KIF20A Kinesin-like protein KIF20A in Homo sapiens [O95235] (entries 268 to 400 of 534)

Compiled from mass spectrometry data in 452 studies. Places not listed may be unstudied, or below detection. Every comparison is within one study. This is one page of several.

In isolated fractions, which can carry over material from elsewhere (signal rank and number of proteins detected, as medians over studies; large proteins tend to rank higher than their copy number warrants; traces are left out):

- H1299 cells, nuclear inclusions | #940 of 3300 (1 study)
- fibroblasts, organelles | #2000 of 6700 (1 study)

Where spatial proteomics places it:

- nucleus (UniProt gives Golgi and cytoplasm) | NCI-H1975 cells, NCI-H2009 cells, NCI-H727 cells, Flp-In 293 cells, HEK293 cells, CFBE41o- cells
- nucleus, including speckles (UniProt gives Golgi and cytoplasm) | HCC827 cells, MCF7 cells, NCI-H322 cells, U251 cells

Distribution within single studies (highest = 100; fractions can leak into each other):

- HCC1954 cells 100, BT-549 cells 91, HCC1937 cells 77, HCC1187 cells 71, down to SK-BR-3 cells 42
- BT-549 cells 100, HCC2157 cells 94, MDA-MB-468 cells 66, HCC1937 cells 61, down to SUM185PE cells 36
- induced pluripotent stem cells 100, HT-29 cells 54, RKO cells 40
- U-937 cells 100, RS4;11 cells 84, THP-1 cells 83, ML-2 cells 72, down to MOLM-13 cells 16
- SU.86.86 cells 100, COR-L24 cells 76, KYSE-270 cells 67, TT cells 32
- RPE1 cells 100, U2OS cells 63, HCT116 cells 60, HEK293T cells 49
- HLE cells 100, HLF cells 79, HuH-6 cells 62, PH5CH hepatocytes 60, down to HepG2 cells 17
- BLM cells 100, NCI-H2030 cells 84, NCI-H1975 cells 84, LPS141 cells 65, down to A431 cells 22
- MIA PaCa-2 cells 100, PANC-1 cells 55, HPAC cells 48, SW1990 cells 27, down to AsPC-1 cells 13
- HLE cells 100, PH5CM-LTb1 cells 82, HLF cells 78, PH5CH-LTm cells 69, down to HepG2 cells 17
- fractions of neural stem cells: nucleus 100, whole 27, cytosol 5

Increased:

- primary B cells isolated from human peripheral blood and cultured; EBV infection (4 days) vs uninfected: 13× (n=3)
- primary B cells isolated from human peripheral blood and cultured; EBV infection (7 days) vs uninfected: 11× (n=3)
- primary B cells isolated from human peripheral blood and cultured; EBV infection (14 days) vs uninfected: 9× (n=3)
- primary B cells isolated from human peripheral blood and cultured; EBV infection (28 days) vs uninfected: 8.4× (n=3)
- human CHLA-10 Ewing sarcoma cells with doxycycline-inducible EWSR1-FLI1 shRNA; doxycycline-induced EWSR1-FLI1 knockdown vs untreated: 2.7× (n=3)
- human EW-7 Ewing sarcoma cells with doxycycline-inducible EWSR1-FLI1 shRNA; doxycycline-induced EWSR1-FLI1 knockdown vs untreated: 1.9× (n=3)
- human HCT116 colorectal cancer cells; BRG1 knockout after 8 months vs early time point: 1.3× (n=2)
- human HCT116 cells with dTAG-tagged Symplekin; dTAG ligand treatment vs untreated: 1.7× (n=4)
- crude chromatin fraction of human HEK293 cells; heat shock vs control: 1.6× (n=3)
- human HEK-293 cells with a doxycycline-inducible GFP-TDP-43 wild type transgene; doxycycline induction of GFP-TDP-43 wild type vs uninduced: 1.6× (n=4)
- human HEK293 cells; COX6B1 knockout vs wild type: 1.7× (n=3)
- human HEK293T cells; MLN4924 (2 µM, 24 h) vs DMSO: 2.3× (n=3)
- human HEK293T cells; chronic heat stress 39 °C for 1 day vs 37 °C, wild type: 4.6× (n=3)
- human HEK293T cells; chronic heat stress 39 °C for 4 days vs 37 °C, wild type: 1.9× (n=3)
- human HEK293T cells; chronic heat stress 39 °C for 1 day vs 37 °C, Hsp90α knockout: 2.4× (n=3)
- human HEK293T cells; chronic heat stress 39 °C for 4 days vs 37 °C, Hsp90α knockout: 1.8× (n=3)
- human HEK293T cells; MG132 vs DMSO in complete medium: 3.1× (n=4)
- human HEK293T cells; MLN4924 vs DMSO in complete medium: 8.6× (n=4)
- human HEK293T cells; MG132 vs DMSO in cysteine-free medium: 2.1× (n=4)
- human HEK293T cells; MLN4924 vs DMSO in cysteine-free medium: 2.2× (n=4)
- human HFF-1 foreskin fibroblasts; HCMV infection (72 h) vs mock, in wild-type cells: 2.5× (n=4)
- human HFF-1 foreskin fibroblasts; HCMV infection (72 h) vs mock, in ZAP knockout cells: quantified only in KO HCMV 72h (n=4)
- human HFFF-TERT fibroblasts; MG132 (from 2 h after infection) vs no MG132, in vaccinia virus infection at 12 h: 2.1× (n=3)
- human HL-60 acute myeloid leukemia cells; venetoclax-azacitidine resistant subline vs parental: 2.1× (n=4)
- human HMC3 microglial cells; Torin2 (24 h) vs DMSO: 1.8× (n=3)
- human HT-1080 cells; NCGC-6782 (1 µM, 24 h) vs DMSO: 1.7× (n=4)
- human hTERT-RPE-1 cells synchronised with palbociclib; 10 h (G2) vs 0 h after release from palbociclib arrest: 1.8× (n=2)
- human hTERT-RPE-1 cells synchronised with palbociclib; 15 h (M/early G1) vs 0 h after release from palbociclib arrest: 3.8× (n=2)
- human IMR90 lung fibroblasts; 8 uM Bortezomib (4 h) vs untreated, proliferative cells: 1.6× (n=4)
- human IMR90 lung fibroblasts; 8 uM Bortezomib (4 h) vs untreated, senescent cells: 1.7× (n=4)
- day-12 induced neurons derived from human H9 embryonic stem cells; FAM134A/B/C, TEX264 and CCPG1 quintuple knockout vs wild type: 1.6× (n=3)
- day-12 induced neurons derived from human H9 embryonic stem cells; CCPG1 loss added to FAM134A/B/C and TEX264 quadruple knockout (quintuple vs quadruple knockout): 1.4× (n=3)
- day-12 induced neurons derived from human H9 embryonic stem cells; ATG12 knockout vs wild type: 1.7× (n=3)
- human induced pluripotent stem cells 201B7 vs human dermal fibroblasts HDF1388 in culture; iPSC 201B7 vs parental dermal fibroblasts: 5.4× (n=3)
- human induced pluripotent stem cells differentiated into keratinocytes in culture; passage 0 vs day 17 of differentiation: 1.8× (n=5)
- human KOLF2.1J iPSCs differentiated into neurons in culture; day 28 of neuronal differentiation vs undifferentiated iPSCs: 6.4× (n=5)
- human Jurkat T cells; activation for 18 h vs unstimulated: 1.5× (n=3)
- human K029A melanoma cells; pitavastatin plus GGPP vs pitavastatin alone, in BRAF-inhibitor resistant cells: 2.1× (n=3)
- human KGN granulosa tumor cells; PUM2 siRNA vs non-targeting siRNA: 3.6× (n=3)
- early-stage non-small cell lung cancer tumours; squamous cell carcinoma vs adenocarcinoma: 1.5× (n=32)
- early-stage non-small cell lung cancer tumours; large cell carcinoma vs adenocarcinoma: 1.4× (n=22)
- early-stage non-small cell lung cancer tumours; large cell neuroendocrine carcinoma vs adenocarcinoma: 2.5× (n=10)
- human MCF7 breast cancer cells; tamoxifen-resistant (TAMR) vs parental, both serum-starved and unstimulated: 1.8× (n=3)
- human MDA-MB-231 breast cancer cells; NEDD4 siRNA knockdown vs control siRNA: 1.4× (n=3)
- human MDA-MB-231 breast cancer cells; actinomycin D (18 h) vs untreated: 1.9× (n=5)
- human MDA-MB-231 breast cancer cells; CX-5461 (18 h) vs untreated: 1.7× (n=5)
- human MEL202 uveal melanoma cells with SF3B1 R625G mutation; talazoparib (50 nM, 48 h) vs DMSO: 2.3× (n=3)
- human MEL202 R625G-DEG (SF3B1 revertant, degron knock-in) uveal melanoma cells; talazoparib (50 nM, 48 h) vs DMSO: 1.4× (n=2)
- human MOLM-14 acute myeloid leukemia cells; 100 nM crenolanib vs DMSO control: 1.4× (n=3)
- human OV231 ovarian cancer cells; wheldone (1 µM, 24 h) vs DMSO: 1.7× (n=3)
- human OV81.2 ovarian cancer cells; wheldone (1 µM, 24 h) vs DMSO: 1.9× (n=3)
- human OVCAR3 ovarian cancer cells; wheldone (1 µM, 24 h) vs DMSO: 1.8× (n=3)
- human PaTu-8988T pancreatic cancer cells; 5 uM brequinar (24 h) vs DMSO: 1.4× (n=3)
- human PSN1 pancreatic cancer cells; JNJ-64619178 plus indisulam (96 h) vs DMSO: 1.8× (n=8)
- human RWPE-1 benign prostate epithelial cells; KSFM vs MEM culture medium in RWPE-1 cells: 1.7× (n=3)
- human SH-SY5Y neuroblastoma cells; retinoic acid in 10% FBS for 6 days vs undifferentiated: 1.5× (n=3)
- human SUM159 breast cancer cells; MZ1-resistant vs parental: 1.7× (n=4)
- human U-2 OS osteosarcoma cells; CPSF6 knockdown vs non-silencing control, both at 32 °C: quantified only in CPSF6 KD 32 °C (n=4)
- human U-2 OS osteosarcoma cells; 32 °C vs 37 °C in CPSF6 knockdown cells: 2.7× (n=4)

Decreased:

- human 1BR3-hTERT immortalized fibroblasts; 6 Gy irradiation (48 h) vs untreated, in PBRM1 knockout cells: 2.4× (n=2)
- human 22Rv1 prostate cancer cells vs human RWPE-1 benign prostate epithelial cells; 22Rv1 prostate cancer cells vs benign RWPE-1 cells, both in MEM: 1.6× (n=3)
- human A375 melanoma cells; A922500 (DGAT1 inhibitor, 72 h) vs untreated: 1.6× (n=3)
- human A375 melanoma cells; vemurafenib (24 h) vs untreated: 1.9× (n=3)
- human A375 melanoma cells; riboflavin-deficient vs 1 µM riboflavin medium, 144 h: quantified only in riboflavin 144 h (n=5)
- human A431 epidermoid carcinoma cells; gefitinib (48 h) vs untreated, both with control siRNA: 1.3× (n=3)
- human A549 cells expressing doxycycline-induced V5-tagged proteins; IFNα (500 U/ml, 16 h) vs no IFNα, in V5-EGFP expressing cells: 1.8× (n=3)
- human A549 lung adenocarcinoma cells; dexamethasone (1 µM, 48 h) vs untreated: 2.7× (n=4)
- human A549 cells; influenza A virus infection (18 h) vs mock: 1.6× (n=3)
- human A549 lung epithelial cells carrying an ISG15-promoter Renilla reporter (AIR cells); IFN-beta deltaS13 10x vs mock: 1.7× (n=3)
- human A549-ACE2 cells; SARS-CoV-2 infection (24 h) vs mock: 2× (n=4)
- human A549-ACE2 cells; tubercidin vs DMSO, SARS-CoV infected: quantified only in SARS-CoV DMSO (n=4)
- human A549-ACE2 cells; tubercidin vs DMSO, SARS-CoV-2 infected: quantified only in SARS-CoV-2 DMSO (n=4)
- human A549-ACE2 cells; SARS-CoV-2 infection (24 h) vs uninfected: 1.6× (n=2)
- differentiated polarized monolayers of human ARPE-19 cells; LPS (24 h) vs untreated: 1.7× (n=3)
- human BT474 breast cancer cells; 20 µM E2 vs untreated: 7.2× (n=4)
- human Caco-2 cells; TNFa-mix vs untreated: 3.6× (n=6)
- human Calu-3 cells; SARS-CoV-2 infection (24 h) vs mock: 1.3× (n=3)
- human Calu-3 lung adenocarcinoma cells; ancestral SARS-CoV-2 (7 days) vs UV-inactivated ancestral virus: 1.3× (n=3)
- human Calu-3 lung adenocarcinoma cells; ancestral SARS-CoV-2 (7 days) vs not infected: 1.3× (n=3)
- human Calu-3 lung adenocarcinoma cells; alpha variant SARS-CoV-2 (7 days) vs not infected: 1.3× (n=3)
- human CD4+ T cells infected in vitro with wild-type HIV-1; tazemetostat vs DMSO, wild-type HIV-1 infection: 1.7× (n=6)
- primary human intrahepatic cholangiocytes grown in culture; 3 µM Compound X (18 h) vs DMSO vehicle: 1.7× (n=3)
- 10-week cortical organoids differentiated from human induced pluripotent stem cells vs human induced pluripotent stem cells (UCLiOO017-A-1 line); cortical organoids (IDMA medium) vs undifferentiated iPSCs: quantified only in iPSC (n=3)
- cultured human cancer cells carrying mutant p53 R273H; p62 knockdown vs control shRNA: 1.6× (n=2)
- cultured human cancer cells carrying mutant p53 R273H; p53 and p62 double knockdown vs control shRNA: 1.6× (n=2)
- cultured human cells (FamC set); Torin vs DMSO: 1.4× (n=4)
- cultured human cells (FamB set); Torin vs DMSO: 1.5× (n=4)
- human DU145 prostate cancer cells; GC7 vs untreated: 2.2× (n=3)
- embryoid bodies differentiated from human HS980 embryonic stem cells vs human HS980 embryonic stem cells; embryoid body differentiation vs undifferentiated stem cells: 1.7× (n=3)
- FACS-sorted erythroid cells from in vitro differentiation of human CD34+ hematopoietic stem and progenitor cells; orthochromatic stage vs polychromatophilic stage: 2.1× (n=4)
- human gingival fibroblasts cultured in vitro; HSV-1 infection 36 h vs 0 h: 3.6× (n=3)
- human gingival fibroblasts cultured in vitro; HSV-1 infection 48 h vs 0 h: 4.7× (n=3)
- human gingival fibroblasts cultured in vitro; HSV-1 infection 72 h vs 0 h: 7.1× (n=3)
- patient-derived GNS166 glioma stem cells cultured as adherent neural stem cell cultures; 5 µM FRB44 vs untreated: 3.7× (n=4)
- patient-derived GNS166 glioma stem cells cultured as adherent neural stem cell cultures; 5 µM FRB56 vs untreated: 3.3× (n=4)
- human Hap1 cells; chloroquine vs untreated: 1.5× (n=2)
- human Hap1 cells; chloroquine vs untreated, both DDI2 knockout: 1.5× (n=2)
- human HCC827 lung adenocarcinoma cells; gefitinib-resistant HCC827/GR vs parental HCC827: 3.2× (n=3)
- human HEK293 cells; MRPS27 knockout vs wild type: quantified only in wild-type (n=4)
- human HEK293 cells; BI03058451 (1 µM, 24 h) vs DMSO: 1.5× (n=3)
- human HEK293 cells; cycloheximide (100 µg/ml, 24 h) vs DMSO: 1.5× (n=3)
- human HEK293 cells; CC-885 (1 µM, 24 h) vs DMSO: 1.4× (n=3)
- human HepG2 hepatoma cells; acetaminophen plus interleukin-6 vs interleukin-6 alone: 1.6× (n=3)
- human HepG2 hepatoma cells; acetaminophen vs DMSO vehicle: 1.5× (n=3)
- human HFFF-TERT fibroblasts; vaccinia virus 18 h vs 18 h mock: 1.4× (n=3)
- human Hs578T breast cancer cells; CD44 siRNA knockdown vs control: 1.5× (n=3)
- human HT-1080 cells; PSTK knockout vs wild type, both treated with BSO: quantified only in wild type + BSO (n=5)
- human HT29 colorectal cancer cells; PHD2 and GSTP1 double knockout vs control: 2.8× (n=3)
- human hTERT RPE-1 retinal pigment epithelial cells; ionizing radiation-induced senescence vs proliferating cells: 9.4× (n=4)
- human Huh7 hepatoma cells; 10 mM FAC with copper vs untreated: 1.7× (n=4)
- NP-40-insoluble fraction of human IMR90 lung fibroblasts; replicative senescent vs proliferative: 2.6× (n=4)
- NP-40-insoluble fraction of human IMR90 lung fibroblasts; replicative senescent vs proliferative, both ATP-supplemented: 2.7× (n=4)
- total lysate of human IMR90 lung fibroblasts; replicative senescent vs proliferative: 2.6× (n=4)
- proliferative early-passage human IMR90 lung fibroblasts; Inflachromene (5 days) vs untreated: quantified only in untreated (n=3)
- proliferative early-passage human IMR90 lung fibroblasts; serum starvation (0.01% FBS, 1 day) vs complete medium: 10× (n=3)
- proliferative early-passage human IMR90 lung fibroblasts; hydrogen peroxide (2 h, lysed 24 h later) vs untreated: 5.9× (n=3)
- human IMR90 lung fibroblasts; replicative senescence vs proliferative cells: 2.3× (n=4)
- human IMR90 lung fibroblasts; replicative senescence vs proliferative: 1.5× (n=4)